Title: Oryza sativa Probable histone-arginine methyltransferase CARM1 (CARM1)

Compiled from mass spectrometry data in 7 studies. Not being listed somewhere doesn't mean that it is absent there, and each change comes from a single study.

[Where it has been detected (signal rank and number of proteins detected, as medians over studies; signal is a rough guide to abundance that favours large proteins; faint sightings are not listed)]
• leaf; rank 1800 of 6200 (5 studies, 950 to 3500)
• shoot (Oryza sativa with Rhizoctonia solani); rank 1700 of 4300 (1 study)
• shoot; rank 1900 of 4300 (1 study)
• seed; rank 2500 of 6000 (1 study)
• leaf (Oryza sativa with Magnaporthe oryzae); rank 1600 of 2300 (1 study)
• seedling; rank 2800 of 4200 (1 study)

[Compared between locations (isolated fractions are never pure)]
• seed vs leaf, in Oryza sativa: 2.1× lower (n=3)